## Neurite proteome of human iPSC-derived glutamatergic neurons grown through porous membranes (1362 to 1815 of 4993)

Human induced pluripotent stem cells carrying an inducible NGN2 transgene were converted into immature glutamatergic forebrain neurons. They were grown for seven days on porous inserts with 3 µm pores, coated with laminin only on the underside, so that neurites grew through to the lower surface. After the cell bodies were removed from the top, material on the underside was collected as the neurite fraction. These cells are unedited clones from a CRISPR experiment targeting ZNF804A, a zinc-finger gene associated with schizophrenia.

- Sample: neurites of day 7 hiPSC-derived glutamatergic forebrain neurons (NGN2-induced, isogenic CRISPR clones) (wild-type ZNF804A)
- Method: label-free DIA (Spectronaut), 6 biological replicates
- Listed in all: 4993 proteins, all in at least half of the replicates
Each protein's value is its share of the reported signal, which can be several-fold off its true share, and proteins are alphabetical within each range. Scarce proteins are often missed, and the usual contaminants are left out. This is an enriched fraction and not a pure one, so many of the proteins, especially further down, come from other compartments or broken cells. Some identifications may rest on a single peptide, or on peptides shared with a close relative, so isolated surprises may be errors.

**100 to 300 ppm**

| gene | accession |
| --- | --- |
| A0A096LPI6 | A0A096LPI6 |
| AAK1 | Q2M2I8 |
| ABCE1 | P61221 |
| ACP2 | P11117 |
| ACSL3 | O95573 |
| ACTG1 | I3L4N8 |
| AGFG1 | P52594 |
| AIDA | Q96BJ3 |
| AIMP2 | Q13155 |
| AP3S1 | Q92572 |
| ARL6IP5 | O75915 |
| ARMCX3 | Q9UH62 |
| ATP5MF | P56134 |
| ATP6V1C1 | P21283 |
| BICD1 | Q96G01 |
| BMP4 | P12644 |
| CAMSAP1 | Q5T5Y3 |
| CBR1 | P16152 |
| CD47 | Q08722 |
| CELF3 | Q5SZQ8 |
| CEND1 | Q8N111 |
| CENPP | Q6IPU0 |
| CHGA | P10645 |
| CIAO1 | O76071 |
| CLINT1 | Q14677 |
| CLPTM1 | O96005 |
| CNN2 | Q99439 |
| CNPY2 | Q9Y2B0 |
| COPS5 | Q92905 |
| COPS8 | Q99627 |
| CPLX1 | O14810 |
| CPPED1 | Q9BRF8 |
| CSTB | P04080 |
| CTBP2 | P56545 |
| CTNND2 | Q9UQB3 |
| CTPS2 | Q9NRF8 |
| CTSC | P53634 |
| DDI2 | Q5TDH0 |
| DDX46 | Q7L014 |
| DIABLO | Q9NR28 |
| DNAJC10 | Q8IXB1 |
| DUSP3 | P51452 |
| ECPAS | Q5VYK3 |
| EEF1E1 | O43324 |
| EIF2S3 | P41091 |
| EIF4E | P06730 |
| ENOPH1 | Q9UHY7 |
| ESYT1 | Q9BSJ8 |
| EXOC7 | B4DJ07 |
| FADS2 | O95864 |
| FAF1 | Q9UNN5 |
| FBL | P22087 |
| FKBP2 | P26885 |
| FLNA | P21333 |
| FMNL2 | Q96PY5 |
| FSD1L | Q9BXM9 |
| FTL | P02792 |
| GAPVD1 | Q14C86 |
| GATAD2A | Q86YP4 |
| GCN1 | Q92616 |
| GDAP1 | Q8TB36 |
| GLA | P06280 |
| GLB1 | P16278 |
| GMFB | P60983 |
| GNAZ | P19086 |
| GNB2 | P62879 |
| GPRIN1 | Q7Z2K8 |
| GPSM1 | Q86YR5 |
| GPX1 | P07203 |
| GRM2 | Q14416 |
| GSTM2 | P28161 |
| H1-10 | Q92522 |
| HDLBP | Q00341 |
| HECTD1 | Q9ULT8 |
| HECTD4 | A0A804HJX8 |
| HECW2 | Q9P2P5 |
| HEXB | P07686 |
| HIP1 | O00291 |
| HMGB2 | P26583 |
| HNRNPH2 | P55795 |
| HOMER3 | Q9NSC5 |
| IDE | P14735 |
| INPP1 | P49441 |
| ISOC1 | Q96CN7 |
| JPT1 | Q9UK76 |
| KYAT3 | Q6YP21 |
| LAMA2 | P24043 |
| LIN28B | A0A1B0GVD3 |
| LMAN2L | Q9H0V9 |
| LNPK | Q9C0E8 |
| LONP1 | K7EKE6 |
| LPCAT1 | Q8NF37 |
| LSM14B | Q5TBP9 |
| LSM4 | Q9Y4Z0 |
| MLEC | Q14165 |
| MMS19 | Q96T76 |
| MSI2 | Q96DH6 |
| MTCL3 | Q5TF21 |
| MTDH | Q86UE4 |
| NDUFA10 | O95299 |
| NIPSNAP2 | O75323 |
| NIT1 | Q86X76 |
| NRBP1 | Q9UHY1 |
| NUCB1 | Q02818 |
| NXN | Q6DKJ4 |
| OCRL | Q01968 |
| OXCT1 | P55809 |
| PABPN1 | Q86U42 |
| PCDHGB6 | Q9Y5F9 |
| PCNP | Q8WW12 |
| PDCD10 | Q9BUL8 |
| PDE12 | Q6L8Q7 |
| PFKL | P17858 |
| PIP4K2A | P48426 |
| PIP4K2B | P78356 |
| PIP4P2 | Q8N4L2 |
| PIP5K1C | O60331 |
| PLPBP | O94903 |
| PMVK | Q15126 |
| PPA2 | Q9H2U2 |
| PPP2R3A | Q06190 |
| PPP2R5B | Q15173 |
| PPP2R5D | Q14738 |
| PREX1 | Q8TCU6 |
| PRKACA | P17612 |
| PRKCI | P41743 |
| PRKG1 | Q13976 |
| PSMD5 | Q16401 |
| PSMD9 | O00233 |
| PTPN11 | Q06124 |
| QNG1 | Q5T6V5 |
| RAB3GAP2 | Q9H2M9 |
| RAB4A | P20338 |
| RAB5B | P61020 |
| RAI14 | Q9P0K7 |
| RAPGEF1 | A0A804HL87 |
| RBM5 | P52756 |
| REEP1 | Q9H902 |
| REEP5 | Q00765 |
| RHEB | Q15382 |
| RNMT | O43148 |
| RNPEP | Q9H4A4 |
| RPL15 | A0A2R8Y738 |
| RPL21 | P46778 |
| RPL28 | P46779 |
| RPL29 | P47914 |
| RPL32 | P62910 |
| RPS28 | P62857 |
| RPS5 | P46782 |
| SCAF8 | Q9UPN6 |
| SCAMP5 | Q8TAC9 |
| SCFD1 | Q8WVM8 |
| SDHA | P31040 |
| SEC22B | O75396 |
| SEC61B | P60468 |
| SEC63 | Q9UGP8 |
| SEMA3C | Q99985 |
| SEMA4C | Q9C0C4 |
| SERPINI1 | Q99574 |
| SF1 | A0A7P0T9U7 |
| SLC12A2 | P55011 |
| SLC18A3 | Q16572 |
| SLC25A22 | Q9H936 |
| SMAP1 | Q8IYB5 |
| SMARCA5 | O60264 |
| SMARCC2 | F8VXC8 |
| SNAP91 | O60641 |
| SNRPA | P09012 |
| SNX30 | Q5VWJ9 |
| SORD | Q00796 |
| SPAG9 | O60271 |
| SRGAP3 | O43295 |
| SRPRB | Q9Y5M8 |
| SSBP3 | Q9BWW4 |
| STAU1 | O95793 |
| STMN3 | Q9NZ72 |
| STT3B | Q8TCJ2 |
| STUB1 | Q9UNE7 |
| SUMO1P1/SUMO1 | G2XKQ0 |
| SUPT5H | O00267 |
| SYNGR3 | O43761 |
| SYNJ1 | J3KPK1 |
| SYT4 | Q9H2B2 |
| TACC2 | E7EMZ9 |
| TCEA1 | P23193 |
| TIGAR | Q9NQ88 |
| TIMM50 | Q3ZCQ8 |
| TJP1 | A0A7I2V5U5 |
| TM9SF4 | Q92544 |
| TMEM132A | Q24JP5 |
| TMEM163 | Q8TC26 |
| TMEM169 | Q96HH4 |
| TMEM30A | Q9NV96 |
| TMEM43 | Q9BTV4 |
| TOLLIP | Q9H0E2 |
| TRA2A | Q13595 |
| TRAPPC4 | Q9Y296 |
| TRIM36 | Q9NQ86 |
| TRMT10C | Q7L0Y3 |
| TSG101 | Q99816 |
| TTLL12 | Q14166 |
| TUBG1 | P23258 |
| TWF1 | Q12792 |
| TXLNA | P40222 |
| UBA6 | A0AVT1 |
| UBE2L3 | P68036 |
| UBE2L6 | O14933 |
| UCHL3 | P15374 |
| UCHL5 | Q9Y5K5 |
| VAC14 | Q08AM6 |
| WBP11 | Q9Y2W2 |
| WDR82 | Q6UXN9 |
| XPO5 | Q9HAV4 |
| XPO7 | Q9UIA9 |
| XPOT | O43592 |
| YTHDF3 | Q7Z739 |
| ZC2HC1A | Q96GY0 |

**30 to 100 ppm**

| symbol | accession |
| --- | --- |
| AASS | Q9UDR5 |
| ABHD16A | O95870 |
| ABI1 | Q8IZP0 |
| ACADVL | P49748 |
| ACSS2 | Q9NR19 |
| AIMP1 | Q12904 |
| AIP | O00170 |
| AKT1 | P31749 |
| ALDH18A1 | P54886 |
| AMDHD2 | Q9Y303 |
| ANKRD17 | O75179 |
| APP | A0A0A0MRG2 |
| ARIH1 | Q9Y4X5 |
| ARL2 | P36404 |
| ARMC6 | Q6NXE6 |
| ARPC1B | O15143 |
| ASIC1 | P78348 |
| ATAD1 | Q8NBU5 |
| ATP5F1E/ATP5F1EP2 | P56381 |
| ATP5MK | Q96IX5 |
| ATP6V1D | Q9Y5K8 |
| ATP6V1G2 | O95670 |
| B4DLN1 | B4DLN1 |
| BCAR1 | P56945 |
| BNIP1 | Q12981 |
| BRAF | P15056 |
| BRSK2 | Q8IWQ3 |
| CAMLG | P49069 |
| CBX1 | P83916 |
| CCDC43 | Q96MW1 |
| CCDC6 | Q16204 |
| CCNY | Q8ND76 |
| CD81 | P60033 |
| CDS2 | O95674 |
| CFL2 | Q9Y281 |
| CHMP2A | O43633 |
| CLIP1 | P30622 |
| CMYA5 | Q8N3K9 |
| CNOT1 | A5YKK6 |
| COX6C | P09669 |
| CREBRF | Q8IUR6 |
| CRYZ | Q08257 |
| CSNK1E | P49674 |
| CSNK2B | P67870 |
| CSTF2 | E7EWR4 |
| CYB5R1 | Q9UHQ9 |
| CYRIB | Q9NUQ9 |
| CYTH2 | Q99418 |
| DCAKD | Q8WVC6 |
| DDAH1 | O94760 |
| DDX42 | Q86XP3 |
| DENND2A | Q9ULE3 |
| DENR | O43583 |
| DLG3 | Q92796 |
| DLGAP4 | Q9Y2H0 |
| DNAJC8 | O75937 |
| DNM3 | Q9UQ16 |
| DOP1B | Q9Y3R5 |
| DRAP1 | Q14919 |
| DYNLRB1 | Q9NP97 |
| EI24 | O14681 |
| EIF1B/EIF1 | O60739 |
| EIF2A | Q9BY44 |
| EIF2B1 | Q14232 |
| ELMOD2 | Q8IZ81 |
| ERG28 | Q9UKR5 |
| ERI3 | O43414 |
| ERO1A | Q96HE7 |
| EXOC1 | Q9NV70 |
| FAF2 | Q96CS3 |
| FAM171A2 | A8MVW0 |
| FEN1 | P39748 |
| FIS1 | Q9Y3D6 |
| FLOT1 | O75955 |
| FUBP3 | Q96I24 |
| FXR2 | P51116 |
| GBA1 | P04062 |
| GGA1 | Q9UJY5 |
| GNAI1 | P63096 |
| GNL1 | P36915 |
| GRIPAP1 | Q4V328 |
| GRSF1 | Q12849 |
| GSK3A | P49840 |
| GSN | P06396 |
| GTPBP1 | O00178 |
| GYS1 | P13807 |
| H2AC20/H2AC18 | Q16777 |
| HDGFL3 | Q9Y3E1 |
| HNRNPF | P52597 |
| HSDL1 | Q3SXM5 |
| HSPA2 | P54652 |
| IARS2 | Q9NSE4 |
| IFT27 | Q9BW83 |
| IGBP1 | P78318 |
| IGSF3 | O75054 |
| INO80 | Q9ULG1 |
| JAM3 | Q9BX67 |
| LAMB1 | P07942 |
| LANCL2 | Q9NS86 |
| LDAH | Q9H6V9 |
| LGALS1 | P09382 |
| LIMS1 | P48059 |
| LINGO1 | Q96FE5 |
| LRRN1 | Q6UXK5 |
| M6PR | P20645 |
| MANF | P55145 |
| MAPK8IP3 | Q9UPT6 |
| MARK3 | A0A7I2V2U9 |
| MAST1 | Q9Y2H9 |
| MAT2B | Q9NZL9 |
| MESD | Q14696 |
| MOGS | Q13724 |
| MRPL38 | Q96DV4 |
| MSMO1 | Q15800 |
| MTHFD2 | P13995 |
| MTMR6 | Q9Y217 |
| MTMR9 | Q96QG7 |
| NBEA | Q8NFP9 |
| NCK2 | O43639 |
| NCS1 | P62166 |
| NDRG1 | Q92597 |
| NDRG3 | Q9UGV2 |
| NDUFA13 | Q9P0J0 |
| NDUFB9 | Q9Y6M9 |
| NDUFS2 | O75306 |
| NDUFS8 | O00217 |
| NEDD8-MDP1 | E9PL57 |
| NEUROG2 | Q9H2A3 |
| NGFR | P08138 |
| NMT1 | P30419 |
| NOS1AP | O75052 |
| NQO2 | P16083 |
| NR6A1 | Q15406 |
| NT5DC2 | Q9H857 |
| NUBP1 | P53384 |
| NUDCD1 | Q96RS6 |
| NUMA1 | Q14980 |
| NUP107 | P57740 |
| ONECUT3 | O60422 |
| OSBPL8 | Q9BZF1 |
| PANK4 | Q9NVE7 |
| PC | P11498 |
| PCCA | P05165 |
| PCDHB8 | Q9UN66 |
| PCYOX1L | Q8NBM8 |
| PCYT2 | Q99447 |
| PDAP1 | Q13442 |
| PGRMC2 | O15173 |
| PHOX2A/PHOX2B | O14813 |
| PHYHIPL | Q96FC7 |
| PIANP | Q8IYJ0 |
| PITHD1 | Q9GZP4 |
| PLCG1 | P19174 |
| PLEC | Q15149 |
| PLEKHA5 | Q9HAU0 |
| PMPCA | Q10713 |
| PNN | Q9H307 |
| POLR2A | P24928 |
| PPCS | Q9HAB8 |
| PPL | O60437 |
| PPP1R12A | O14974 |
| PPP1R8 | Q12972 |
| PPP4R3A | Q6IN85 |
| PRKAG1 | P54619 |
| PRPF40A | O75400 |
| PRPS1 | P60891 |
| PRR36 | Q9H6K5 |
| PRRT2 | Q7Z6L0 |
| PSD3 | Q9NYI0 |
| PTPN23 | Q9H3S7 |
| RAB33B | Q9H082 |
| RAB39A | Q14964 |
| RAB9A | P51151 |
| RALBP1 | Q15311 |
| RANBP3 | Q9H6Z4 |
| RASA1 | P20936 |
| RBFOX2 | O43251 |
| RBM10 | P98175 |
| RBM25 | P49756 |
| RELA | Q2TAM5 |
| REPS1 | Q96D71 |
| RIC8A | Q9NPQ8 |
| RNPS1 | Q15287 |
| RPS27L | Q71UM5 |
| RTN4RL2 | Q86UN3 |
| SART3 | Q15020 |
| SCG3 | Q8WXD2 |
| SCRIB | Q14160 |
| SDCBP | O00560 |
| SEC23IP | Q9Y6Y8 |
| SEC61A1 | P61619 |
| SEC61A2 | Q9H9S3 |
| SF3B4 | Q15427 |
| SHF | H0YLW6 |
| SHOC2 | Q9UQ13 |
| SHTN1 | A0MZ66 |
| SLC25A1 | P53007 |
| SMC3 | Q9UQE7 |
| SMCHD1 | A6NHR9 |
| SNRPGP15/SNRPG | A8MWD9 |
| SNX18 | Q96RF0 |
| SNX4 | O95219 |
| SNX9 | Q9Y5X1 |
| SON | P18583 |
| SPCS2 | Q15005 |
| SRCIN1 | Q9C0H9 |
| SRP68 | Q9UHB9 |
| SRP9 | P49458 |
| STT3A | P46977 |
| SUGP1 | Q8IWZ8 |
| SUSD2 | Q9UGT4 |
| THY1 | P04216 |
| TIMM44 | O43615 |
| TKFC | Q3LXA3 |
| TLN1 | Q9Y490 |
| TM7SF2 | O76062 |
| TMEM11 | P17152 |
| TMEM205 | Q6UW68 |
| TNPO3 | Q9Y5L0 |
| TOM1L2 | Q6ZVM7 |
| TPD52 | P55327 |
| TSN | Q15631 |
| TXNDC9 | O14530 |
| UBQLN2 | Q9UHD9 |
| UBR4 | Q5T4S7 |
| UFC1 | Q9Y3C8 |
| UFL1 | O94874 |
| UMPS | P11172 |
| USP11 | P51784 |
| USP47 | Q96K76 |
| VAPB | O95292 |
| VPS25 | Q9BRG1 |
| VPS53 | Q5VIR6 |
| WASL | O00401 |
| WBP2 | Q969T9 |
| WDR18 | Q9BV38 |
| WDR44 | Q5JSH3 |